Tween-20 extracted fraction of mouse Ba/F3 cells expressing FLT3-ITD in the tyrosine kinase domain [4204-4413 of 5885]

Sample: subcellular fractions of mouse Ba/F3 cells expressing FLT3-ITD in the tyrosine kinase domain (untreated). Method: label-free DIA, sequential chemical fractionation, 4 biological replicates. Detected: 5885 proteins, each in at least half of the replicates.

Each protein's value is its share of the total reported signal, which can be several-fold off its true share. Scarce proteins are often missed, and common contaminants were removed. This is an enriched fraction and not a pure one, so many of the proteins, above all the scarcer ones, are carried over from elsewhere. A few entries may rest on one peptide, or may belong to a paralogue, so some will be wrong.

* Pcyt2 [Q922E4]  9.2 ppm
* Utrn  9.1 ppm
* Stard3nl [Q9DCI3]  9.1 ppm, usual location: late endosome membrane
* Stat6 [P52633]  9.1 ppm, usual location: cytoplasm and nucleus
* Phax [Q9JJT9]  9.1 ppm, usual location: nucleus and nucleoplasm
* Jmjd6 [Q9ERI5]  9.1 ppm, usual location: nucleus and nucleoplasm
* Atf2 [P16951]  9.1 ppm, usual location: nucleus and cytoplasm
* Tubgcp2 [Q921G8]  9.1 ppm, usual location: cytoplasm and cytoskeleton
* Man1b1 [A2AJ15]  9.1 ppm, usual location: endoplasmic reticulum
* Mysm1 [Q69Z66]  9.1 ppm, usual location: nucleus and cytoplasm
* Nab1 [Q61122]  9.1 ppm, usual location: nucleus
* Wdr83 [Q9DAJ4]  9.1 ppm, usual location: cytoplasm and lysosome
* Cib1 [Q9Z0F4]  9.1 ppm, usual location: membrane and cell membrane
* Bub1 [O08901]  9.1 ppm, usual location: nucleus and chromosome
* Use1 [Q9CQ56]  9.1 ppm, usual location: endoplasmic reticulum
* Hlcs [Q920N2]  9.1 ppm, usual location: cytoplasm and mitochondrion
* Fpgs [P48760]  9.1 ppm, usual location: mitochondrion and cytoplasm
* Ric8a [Q3TIR3]  9.1 ppm, usual location: cytoplasm and cell cortex
* Selenom [Q8VHC3]  9.1 ppm, usual location: cytoplasm and perinuclear region
* Dph5 [Q9CWQ0]  9.1 ppm
* Stfa3 [P35173]  9 ppm, usual location: cytoplasm
* Usp34 [Q6ZQ93]  9 ppm
* Dpcd [Q8BPA8]  9 ppm
* Ifrd2 [Q9D8U0]  9 ppm
* Hist1h1d  9 ppm
* Naa20 [P61600]  9 ppm, usual location: cytoplasm and nucleus
* C1galt1 [Q9JJ06]  9 ppm, usual location: membrane
* Zfand6 [Q9DCH6]  9 ppm, usual location: cytoplasm
* Eif2d [Q61211]  9 ppm, usual location: cytoplasm
* Thtpa [Q8JZL3]  9 ppm, usual location: cytoplasm
* Aldh16a1 [Q571I9]  9 ppm
* Fbxo30 [Q8BJL1]  9 ppm
* Eef1akmt1 [Q9CY45]  9 ppm, usual location: cytoplasm
* Clec12a [Q504P2]  9 ppm, usual location: cell membrane
* Gramd4 [Q8CB44]  9 ppm, usual location: mitochondrion and endoplasmic reticulum
* Ociad1 [Q9CRD0]  9 ppm, usual location: endosome
* Cnep1r1 [Q3UJ81]  8.9 ppm, usual location: nucleus and cytoplasm
* Xrn1 [P97789]  8.9 ppm, usual location: cytoplasm
* Armc6 [Q8BNU0]  8.9 ppm
* Gabpb1 [Q00420]  8.9 ppm, usual location: nucleus
* Rcc1 [Q8VE37]  8.9 ppm, usual location: nucleus and chromosome
* Exosc3 [Q7TQK4]  8.9 ppm, usual location: cytoplasm and nucleus
* Slc43a2 [Q8CGA3]  8.9 ppm, usual location: cell membrane and basolateral cell membrane
* Nfatc1 [O88942]  8.9 ppm, usual location: cytoplasm and nucleus
* Heatr5b [Q8C547]  8.9 ppm, usual location: cytoplasm and perinuclear region
* Ccdc88a [Q5SNZ0]  8.9 ppm, usual location: cell membrane and cytoplasm
* Knstrn [Q9D9Z1]  8.9 ppm, usual location: nucleus and chromosome
* Arhgap30 [Q640N3]  8.9 ppm, usual location: cytoplasmic vesicle
* Topbp1 [Q6ZQF0]  8.9 ppm, usual location: nucleus and chromosome
* Lpp [Q8BFW7]  8.9 ppm, usual location: nucleus and cytoplasm
* Immt [Q8CAQ8]  8.9 ppm, usual location: mitochondrion
* Nol9 [Q3TZX8]  8.9 ppm, usual location: nucleus and nucleolus
* Tyk2 [Q9R117]  8.8 ppm
* Aim2 [Q91VJ1]  8.8 ppm, usual location: cytoplasm and inflammasome
* Stx11 [Q9D3G5]  8.8 ppm, usual location: membrane and Golgi
* C4b [P01029]  8.8 ppm, usual location: secreted and cell surface
* Cwc25 [Q9DBF7]  8.8 ppm, usual location: nucleus
* Rbm47 [Q91WT8]  8.8 ppm, usual location: nucleus and cytoplasm
* Tmed3 [Q78IS1]  8.8 ppm, usual location: endoplasmic reticulum and Golgi
* Map1lc3b [Q9CQV6]  8.8 ppm, usual location: cytoplasmic vesicle and autophagosome membrane
* Scaf4 [Q7TSH6]  8.8 ppm, usual location: nucleus
* Ess2 [O70279]  8.8 ppm, usual location: nucleus
* Togaram1 [Q6A070]  8.7 ppm, usual location: cell projection and cilium
* Rfxap [Q8VCG9]  8.7 ppm, usual location: nucleus
* Cers6 [Q8C172]  8.7 ppm, usual location: endoplasmic reticulum
* Zwint [Q9CQU5]  8.7 ppm, usual location: nucleus and chromosome
* Gstt3 [Q99L20]  8.7 ppm, usual location: cytoplasm
* Prcc  8.7 ppm
* Smad2 [Q62432]  8.7 ppm, usual location: cytoplasm and nucleus
* Cul4a [Q3TCH7]  8.7 ppm
* Gpatch8 [A2A6A1]  8.7 ppm
* Mrpl54 [Q9CPW3]  8.7 ppm, usual location: mitochondrion
* Zbtb4 [Q5F293]  8.7 ppm, usual location: nucleus and chromosome
* Ppp1r10 [Q80W00]  8.7 ppm, usual location: nucleus and chromosome
* Ppan [Q91YU8]  8.7 ppm, usual location: nucleus and nucleolus
* Pdcd11 [Q6NS46]  8.7 ppm, usual location: nucleus and nucleolus
* Atp2c1 [Q80XR2]  8.7 ppm, usual location: Golgi
* Ppp2r5c [Q60996]  8.7 ppm, usual location: nucleus and chromosome
* Dbf4 [Q9QZ41]  8.7 ppm, usual location: nucleus
* Uqcc3 [Q8K2T4]  8.6 ppm, usual location: mitochondrion
* Ube2f [Q9CY34]  8.6 ppm
* Tprn [A2AI08]  8.6 ppm, usual location: cell projection and stereocilium
* Vamp2 [P63044]  8.6 ppm, usual location: cytoplasmic vesicle and secretory vesicle
* Ino80d [Q66JY2]  8.6 ppm, usual location: nucleus
* Hmmr [Q00547]  8.6 ppm, usual location: cell surface and cytoplasm
* Maea [Q4VC33]  8.6 ppm, usual location: cytoplasm and nucleus
* Pggt1b [Q8BUY9]  8.6 ppm
* Ncdn [Q9Z0E0]  8.6 ppm, usual location: cytoplasm and cytosol
* Ankhd1  8.6 ppm
* Spout1 [Q3UHX9]  8.6 ppm, usual location: cytoplasm and cytoskeleton
* Prkrip1 [Q9CWV6]  8.5 ppm, usual location: nucleus and nucleolus
* Ubr5 [Q80TP3]  8.5 ppm, usual location: nucleus and cytoplasm
* Herpud2 [Q9JJC9]  8.5 ppm, usual location: membrane
* Dipk2a [Q3USZ8]  8.5 ppm, usual location: Golgi and cytoplasmic vesicle
* Rbm34 [Q8C5L7]  8.5 ppm, usual location: nucleus and nucleolus
* Rassf5 [Q5EBH1]  8.5 ppm, usual location: cytoplasm and cytoskeleton
* Ndufa9 [Q9DC69]  8.5 ppm, usual location: mitochondrion
* Pimreg [Q8BFY7]  8.5 ppm, usual location: nucleus and nucleolus
* Renbp [P82343]  8.5 ppm
* Urm1 [Q9D2P4]  8.5 ppm, usual location: cytoplasm
* Epn1 [Q80VP1]  8.5 ppm, usual location: cytoplasm and cell membrane
* Sox6 [P40645]  8.5 ppm, usual location: nucleus and cytoplasm
* Gfi1b [O70237]  8.5 ppm, usual location: nucleus
* Cep170 [Q6A065]  8.5 ppm, usual location: cytoplasm and cytoskeleton
* Banp [Q8VBU8]  8.5 ppm, usual location: nucleus and cytoplasm
* Gale [Q8R059]  8.5 ppm
* Ifngr1 [P15261]  8.4 ppm, usual location: cell membrane
* Vps51 [Q3UVL4]  8.4 ppm, usual location: Golgi and recycling endosome
* Clstn1 [Q9EPL2]  8.4 ppm, usual location: postsynaptic cell membrane and endoplasmic reticulum
* Osbpl1a [Q91XL9]  8.4 ppm, usual location: late endosome
* Rad51 [Q08297]  8.4 ppm, usual location: nucleus and cytoplasm
* Taf5l [Q91WQ5]  8.4 ppm, usual location: nucleus
* Mrps11 [Q9DCA2]  8.4 ppm, usual location: mitochondrion
* Ddi1 [Q9DAF3]  8.4 ppm
* Hsd17b8 [P50171]  8.4 ppm, usual location: mitochondrion
* Mtfr2 [Q8VED8]  8.4 ppm, usual location: mitochondrion
* Pkmyt1 [Q9ESG9]  8.4 ppm, usual location: endoplasmic reticulum and Golgi
* Ahnak  8.4 ppm
* Phospho1 [Q8R2H9]  8.4 ppm, usual location: extracellular vesicle
* Plekho2 [Q8K124]  8.4 ppm
* Srgap2 [Q91Z67]  8.4 ppm, usual location: cell membrane and cell projection
* Med1 [Q925J9]  8.4 ppm, usual location: nucleus
* Fcho1 [Q8K285]  8.4 ppm, usual location: membrane and clathrin-coated pit
* Pole2 [O54956]  8.4 ppm, usual location: nucleus
* Spen [Q62504]  8.4 ppm, usual location: nucleus
* Smpd4 [Q6ZPR5]  8.4 ppm, usual location: endoplasmic reticulum and Golgi
* Rrp1b [Q91YK2]  8.4 ppm, usual location: nucleus and nucleolus
* Dph1 [Q5NCQ5]  8.4 ppm, usual location: nucleus and cytoplasm
* Pdcl3 [Q8BVF2]  8.3 ppm, usual location: cytoplasm and perinuclear region
* Tubal3 [Q3UX10]  8.3 ppm, usual location: cytoplasm and cytoskeleton
* Cnih4 [Q9CX13]  8.3 ppm, usual location: membrane and endoplasmic reticulum
* Wdr75 [Q3U821]  8.3 ppm, usual location: nucleus and nucleolus
* Itgav [P43406]  8.3 ppm, usual location: cell membrane and cell junction
* Tjap1 [Q9DCD5]  8.3 ppm, usual location: Golgi and cell junction
* Lsm14b [Q8CGC4]  8.3 ppm, usual location: cytoplasm and cytoplasmic ribonucleoprotein granule
* Galnt10 [Q6P9S7]  8.3 ppm, usual location: Golgi
* Araf [P04627]  8.3 ppm
* P2rx1 [P51576]  8.3 ppm, usual location: cell membrane
* Myl10 [Q62082]  8.3 ppm
* Rhag [Q9QUT0]  8.3 ppm, usual location: membrane
* Wdr92  8.2 ppm
* Pus10 [Q9D3U0]  8.2 ppm, usual location: nucleus and cytoplasm
* Smarcd1 [Q61466]  8.2 ppm, usual location: nucleus
* Mettl15 [Q9DCL4]  8.2 ppm, usual location: mitochondrion
* Ergic2 [Q9CR89]  8.2 ppm, usual location: endoplasmic reticulum and Golgi
* Riok3 [Q9DBU3]  8.2 ppm, usual location: cytoplasm
* Mdm4 [O35618]  8.2 ppm, usual location: nucleus
* Bub1b [Q9Z1S0]  8.2 ppm, usual location: cytoplasm and nucleus
* Cyct [P00015]  8.2 ppm, usual location: mitochondrion
* Stx18 [Q8VDS8]  8.2 ppm, usual location: endoplasmic reticulum and Golgi
* Mbtd1 [Q6P5G3]  8.2 ppm, usual location: nucleus and chromosome
* Tmem175 [Q9CXY1]  8.2 ppm, usual location: endosome membrane and lysosome
* Slc35e2a [Q8C811]  8.2 ppm, usual location: membrane
* Med30 [Q9CQI9]  8.2 ppm, usual location: nucleus
* Taf8 [Q9EQH4]  8.2 ppm, usual location: nucleus and cytoplasm
* Mylk [Q6PDN3]  8.2 ppm, usual location: cytoplasm and cell projection
* Sun2 [Q8BJS4]  8.2 ppm, usual location: nucleus and endosome membrane
* Commd1 [Q8K4M5]  8.2 ppm, usual location: nucleus and cytoplasm
* Bcl10 [Q9Z0H7]  8.1 ppm, usual location: cytoplasm and membrane raft
* Rassf1 [Q99MK9]  8.1 ppm, usual location: cytoplasm and cytoskeleton
* Pycr3 [Q9DCC4]  8.1 ppm, usual location: cytoplasm
* Senp3 [Q9EP97]  8.1 ppm, usual location: nucleus and nucleolus
* Dcaf11 [Q91VU6]  8.1 ppm
* Mms19 [Q9D071]  8.1 ppm, usual location: nucleus and cytoplasm
* Ppfibp1 [Q8C8U0]  8.1 ppm, usual location: cytoplasm and cell cortex
* Bclaf3 [A2AG58]  8.1 ppm, usual location: mitochondrion
* Usp32 [F8VPZ3]  8.1 ppm, usual location: Golgi
* Itih5 [Q8BJD1]  8.1 ppm, usual location: secreted
* Ppp3cb [P48453]  8.1 ppm, usual location: cytoplasm
* Tfr2 [Q9JKX3]  8.1 ppm, usual location: cell membrane and cytoplasm
* Stim2 [P83093]  8.1 ppm, usual location: endoplasmic reticulum
* Tex10 [Q3URQ0]  8.1 ppm, usual location: nucleus and nucleolus
* Fam76a [Q922G2]  8.1 ppm
* Nedd4l [Q8CFI0]  8 ppm, usual location: cytoplasm and Golgi
* Nmnat3 [Q99JR6]  8 ppm, usual location: mitochondrion
* Rps6ka4 [Q9Z2B9]  8 ppm, usual location: nucleus
* Mon2 [Q80TL7]  8 ppm, usual location: early endosome membrane
* Nanp [Q9CPT3]  8 ppm
* Exoc3 [Q6KAR6]  8 ppm, usual location: cytoplasm and perinuclear region
* Ahctf1 [Q8CJF7]  8 ppm, usual location: chromosome and centromere
* Mboat7 [Q8CHK3]  8 ppm, usual location: endoplasmic reticulum
* Stx2 [Q00262]  8 ppm, usual location: membrane
* Trmt5 [Q9D0C4]  8 ppm, usual location: mitochondrion and nucleus
* Rsbn1 [Q80T69]  7.9 ppm, usual location: nucleus
* Vkorc1 [Q9CRC0]  7.9 ppm, usual location: endoplasmic reticulum
* Exoc2 [Q9D4H1]  7.9 ppm, usual location: midbody and midbody ring
* Bloc1s3 [Q5U5M8]  7.9 ppm, usual location: cytoplasm
* Ska3 [Q8C263]  7.9 ppm, usual location: cytoplasm and cytoskeleton
* Gria3 [Q9Z2W9]  7.9 ppm, usual location: cell membrane and postsynaptic cell membrane
* Clcn5 [Q9WVD4]  7.9 ppm, usual location: Golgi and endosome membrane
* Bag1 [Q60739]  7.9 ppm, usual location: nucleus and cytoplasm
* Ppcs [Q8VDG5]  7.9 ppm
* Mthfsl  7.9 ppm
* Afg1l [Q3V384]  7.9 ppm, usual location: mitochondrion
* Tomt [A1Y9I9]  7.9 ppm, usual location: cytoplasm and endoplasmic reticulum
* Dcaf5 [Q80T85]  7.9 ppm
* Mib1 [Q80SY4]  7.9 ppm, usual location: cytoplasm and cytoskeleton
* Trpm7 [Q923J1]  7.9 ppm, usual location: cell membrane and cytoplasmic vesicle membrane
* Tspo [P50637]  7.8 ppm, usual location: mitochondrion and membrane
* Suco [Q8C341]  7.8 ppm, usual location: rough endoplasmic reticulum membrane
* Ttc39c [Q8VE09]  7.8 ppm
* Telo2 [Q9DC40]  7.8 ppm, usual location: cytoplasm and membrane
* Carhsp1 [Q9CR86]  7.8 ppm, usual location: cytoplasm and p-body
* Rapgef6  7.8 ppm
* Bnip2 [O54940]  7.8 ppm, usual location: cytoplasm and perinuclear region
* Tfeb [Q9R210]  7.8 ppm, usual location: nucleus and cytoplasm
* Edf1 [Q9JMG1]  7.8 ppm, usual location: cytoplasm and nucleus
* Rps6ka5 [Q8C050]  7.8 ppm, usual location: nucleus
* Ints5 [Q8CHT3]  7.7 ppm, usual location: nucleus and cytoplasm
* Kif2c [Q922S8]  7.7 ppm, usual location: cytoplasm and cytoskeleton